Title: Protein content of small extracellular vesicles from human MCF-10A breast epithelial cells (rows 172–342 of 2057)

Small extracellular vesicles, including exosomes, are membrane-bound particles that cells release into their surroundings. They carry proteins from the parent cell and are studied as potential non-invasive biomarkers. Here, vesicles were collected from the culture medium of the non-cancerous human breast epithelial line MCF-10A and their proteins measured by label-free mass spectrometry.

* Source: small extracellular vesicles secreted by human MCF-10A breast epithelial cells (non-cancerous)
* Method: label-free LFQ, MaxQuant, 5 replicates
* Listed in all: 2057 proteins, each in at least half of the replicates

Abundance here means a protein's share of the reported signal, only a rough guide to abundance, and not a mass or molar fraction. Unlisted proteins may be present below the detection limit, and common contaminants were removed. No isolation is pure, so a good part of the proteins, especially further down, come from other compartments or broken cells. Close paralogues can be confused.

MDH1: 0.1%, annotated in: cytoplasm and cytosol; CAB39: 0.1%, annotated in: cytoplasm; GIPC1: 0.1%, annotated in: cytoplasm and membrane; CAPNS1: 0.1%, annotated in: cytoplasm and cell membrane; SERPINB1: 0.1%, annotated in: secreted and cytoplasm; ITGB6: 0.1%, annotated in: cell membrane and cell junction; TSG101: 0.099%, annotated in: cytoplasm and early endosome membrane; LGALS1: 0.099%, annotated in: secreted and extracellular space; CSTB: 0.099%, annotated in: cytoplasm and nucleus; CLDN7: 0.098%, annotated in: cell membrane and basolateral cell membrane.
IST1: 0.097%, annotated in: cytoplasmic vesicle and cytoplasm; TAOK1: 0.096%, annotated in: cytoplasm; TMSB10: 0.095%, annotated in: cytoplasm and cytoskeleton; MYH9: 0.094%, annotated in: cytoplasm and cytoskeleton; MVP: 0.094%, annotated in: cytoplasm and nucleus; S100A4: 0.094%, annotated in: secreted and nucleus; CTNNB1: 0.094%, annotated in: cytoplasm and nucleus; FDPS: 0.093%, annotated in: cytoplasm; PLS3: 0.093%, annotated in: cytoplasm; ITGB1: 0.093%, annotated in: cell membrane and cell projection.
SLC3A2: 0.091%, annotated in: apical cell membrane and cell membrane; TKT: 0.091%; CA2: 0.09%, annotated in: cytoplasm and cell membrane; NDRG1: 0.089%, annotated in: cytoplasm and cytosol; EIF5A/EIF5AL1/EIF5A2: 0.088%, annotated in: cytoplasm and nucleus; RPSA/RPSA2: 0.088%, annotated in: cell membrane and cytoplasm; PGD: 0.088%, annotated in: cytoplasm; CAP1: 0.088%, annotated in: cell membrane; FLNB: 0.087%, annotated in: cytoplasm and cell cortex; LIN7C: 0.087%, annotated in: cell membrane and basolateral cell membrane.
PPA1: 0.086%, annotated in: cytoplasm; ARPC2: 0.086%, annotated in: cytoplasm and cytoskeleton; PPL: 0.086%, annotated in: cell junction and desmosome; DSTN: 0.086%; MYOF: 0.085%, annotated in: cell membrane and nucleus; ATP1B3: 0.085%, annotated in: apical cell membrane and basolateral cell membrane; CD47: 0.085%, annotated in: cell membrane; CAPZB: 0.085%, annotated in: cytoplasm and cytoskeleton; IDH1: 0.085%, annotated in: cytoplasm and cytosol; RRAS: 0.084%, annotated in: cell membrane.
CTNNA1: 0.084%, annotated in: cytoplasm and cytoskeleton; STEAP4: 0.084%, annotated in: cell membrane and Golgi; FASN: 0.084%, annotated in: cytoplasm and melanosome; TMSB4X: 0.084%, annotated in: cytoplasm and cytoskeleton; AHNAK: 0.084%, annotated in: nucleus; SLC16A3: 0.083%, annotated in: cell membrane and basolateral cell membrane; S100A13: 0.083%, annotated in: cytoplasm and secreted; GNA13: 0.082%, annotated in: cell membrane and melanosome; VPS4B: 0.082%, annotated in: late endosome membrane; UGP2: 0.082%.
ASS1: 0.081%, annotated in: cytoplasm and cytosol; SEC31A: 0.081%, annotated in: cytoplasm and cytoplasmic vesicle; NPEPPS: 0.081%, annotated in: cytoplasm and cytosol; ATP1B1: 0.08%, annotated in: cell membrane and apical cell membrane; TP53I3: 0.08%; CIB1: 0.08%, annotated in: membrane and cell membrane; GNAI1: 0.079%, annotated in: nucleus and cytoplasm; PEBP1: 0.079%, annotated in: cytoplasm; HNRNPD: 0.078%, annotated in: nucleus and cytoplasm; A0AA49Q0K6 (Mucin 16): 0.078%.
RPS8: 0.078%, annotated in: cytoplasm and membrane; RAP1A: 0.078%, annotated in: cell membrane and cytoplasm; SPINT1: 0.078%, annotated in: secreted and cytoplasm; A0A1W2PNV4 (Actin-related protein 2/3 complex subunit 1A): 0.077%; CAPN1: 0.077%, annotated in: cytoplasm and cell membrane; PDCD6: 0.077%, annotated in: endoplasmic reticulum and cytoplasmic vesicle; RPS3A: 0.076%, annotated in: cytoplasm and nucleus; SLPI: 0.076%, annotated in: secreted; H2BC3/H2BC21/H2BC17/…: 0.076%, annotated in: nucleus and chromosome; RDX: 0.074%, annotated in: cell membrane and cytoplasm.
RPLP2: 0.074%; TUBB: 0.074%, annotated in: cytoplasm and cytoskeleton; MYL12B/MYL12A/MYL9: 0.073%; ITGA3: 0.073%, annotated in: cell membrane and cell projection; PYGB: 0.072%; FKBP1A: 0.072%, annotated in: cytoplasm and cytosol; EHD1: 0.071%, annotated in: recycling endosome membrane and early endosome membrane; ARPC1B: 0.071%, annotated in: cytoplasm and cytoskeleton; ADAM10: 0.071%, annotated in: cell membrane and Golgi; CHMP2B: 0.071%, annotated in: cytoplasm and cytosol.
ALDOC: 0.07%; CLCA4: 0.07%, annotated in: cell membrane and apical cell membrane; EHD4: 0.069%, annotated in: early endosome membrane and recycling endosome membrane; CHMP5: 0.068%, annotated in: cytoplasm and cytosol; KRT7: 0.068%, annotated in: cytoplasm; CD63: 0.068%, annotated in: cell membrane and lysosome; UBA1: 0.067%, annotated in: cytoplasm and mitochondrion; BASP1: 0.066%, annotated in: cell membrane and cell projection; RAB35: 0.066%, annotated in: cell membrane and membrane; RPLP0/RPLP0P6: 0.066%, annotated in: nucleus and cytoplasm.
NCSTN: 0.066%, annotated in: membrane and cytoplasmic vesicle membrane; VPS37B: 0.066%, annotated in: late endosome membrane; CDCP1: 0.065%, annotated in: cell membrane and secreted; ADAM9: 0.065%, annotated in: cell membrane and secreted; F11R: 0.065%, annotated in: cell junction and tight junction; HINT1: 0.065%, annotated in: cytoplasm and nucleus; LGALS3BP: 0.065%, annotated in: secreted and extracellular space; EEF1G: 0.065%; RAN: 0.065%, annotated in: nucleus and cytoplasm; CHP1: 0.064%, annotated in: nucleus and cytoplasm.
VCP: 0.064%, annotated in: cytoplasm and cytosol; PLEC: 0.064%, annotated in: cytoplasm and cytoskeleton; H4C1: 0.064%, annotated in: nucleus and chromosome; RAB1B: 0.064%, annotated in: cytoplasm and membrane; ARF4: 0.063%, annotated in: Golgi and membrane; PACSIN3: 0.063%, annotated in: cytoplasm and cell membrane; VAT1: 0.063%, annotated in: cytoplasm and mitochondrion; MYO1D: 0.063%, annotated in: cytoplasm and perikaryon; CSE1L: 0.063%, annotated in: cytoplasm and nucleus; PPP2R1A: 0.062%, annotated in: cytoplasm and nucleus.
B2M: 0.062%, annotated in: secreted and cell surface; CLDN4: 0.062%, annotated in: cell junction and tight junction; TYMP: 0.061%; PCBP1: 0.061%, annotated in: nucleus and cytoplasm; MARCKS: 0.061%, annotated in: cell membrane and cytoplasm; DDT/DDTL: 0.06%, annotated in: cytoplasm; PSMA5: 0.06%, annotated in: cytoplasm and nucleus; SMPDL3B: 0.059%, annotated in: secreted and cell membrane; RPS6: 0.059%, annotated in: cytoplasm and nucleus; ARRDC1: 0.059%, annotated in: cell membrane.
PLSCR1: 0.059%, annotated in: cell membrane and nucleus; PSMA6: 0.058%, annotated in: cytoplasm and nucleus; RPL15: 0.058%, annotated in: cytoplasm; ARPC3: 0.058%, annotated in: cytoplasm and cytoskeleton; RRAS2: 0.057%, annotated in: cell membrane and Golgi; ST13/ST13P5/ST13P4: 0.057%, annotated in: cytoplasm; RAB7A: 0.056%, annotated in: cytoplasmic vesicle and phagosome membrane; YES1: 0.056%, annotated in: cell membrane and cytoplasm; ANXA4: 0.056%, annotated in: zymogen granule membrane; RNPEP: 0.056%, annotated in: secreted.
SARG: 0.055%, annotated in: cytoplasm; EHD2: 0.055%, annotated in: cell membrane and membrane; PARK7: 0.055%, annotated in: cell membrane and cytoplasm; TUBB6: 0.055%, annotated in: cytoplasm and cytoskeleton; CD46: 0.054%, annotated in: cytoplasmic vesicle and secretory vesicle; RPS18: 0.054%, annotated in: cytoplasm; MYO1B: 0.054%; CMPK1: 0.054%, annotated in: nucleus and cytoplasm; RPS9: 0.053%, annotated in: cytoplasm and nucleus; VTA1: 0.053%, annotated in: cytoplasm and endosome membrane.
HSPG2: 0.053%, annotated in: secreted and extracellular space; HRAS: 0.053%, annotated in: cell membrane and Golgi; PFKP: 0.053%, annotated in: cytoplasm; IFITM3: 0.053%, annotated in: cell membrane and late endosome membrane; UBE2N: 0.053%, annotated in: nucleus and cytoplasm; HADH: 0.052%, annotated in: mitochondrion; TXNDC17: 0.052%, annotated in: cytoplasm; APRT: 0.052%, annotated in: cytoplasm; ACTN1: 0.051%, annotated in: cytoplasm and cytoskeleton; PPP1CB: 0.051%, annotated in: cytoplasm and nucleus.
VCL: 0.05%, annotated in: cell membrane and cell junction; CD36: 0.05%, annotated in: cell membrane and membrane raft; NPTN: 0.05%, annotated in: cell membrane and postsynaptic density; MOB1A: 0.05%; HSPA4: 0.05%, annotated in: cytoplasm; RPL23: 0.05%, annotated in: cytoplasm; CHMP1A: 0.05%, annotated in: cytoplasm and endosome membrane; RPS15A: 0.05%, annotated in: cytoplasm and nucleus; TOLLIP: 0.049%, annotated in: cytoplasm and endosome; UBE2D3/UBE2D2: 0.049%, annotated in: cell membrane and endosome membrane.
RPS14: 0.049%, annotated in: cytoplasm and nucleus; RACK1: 0.049%, annotated in: cell membrane and cytoplasm; AHCY: 0.049%, annotated in: cytoplasm and melanosome; SLC15A2: 0.048%, annotated in: apical cell membrane and cytoplasmic vesicle; RPL7: 0.048%, annotated in: cytoplasm; AKR1A1: 0.048%, annotated in: cytoplasm and cytosol; GNA15: 0.047%; PLCB3: 0.047%, annotated in: cytoplasm and membrane; CCT3: 0.047%, annotated in: cytoplasm; LYN: 0.047%, annotated in: cell membrane and nucleus.
RPS3: 0.046%, annotated in: cytoplasm and nucleus.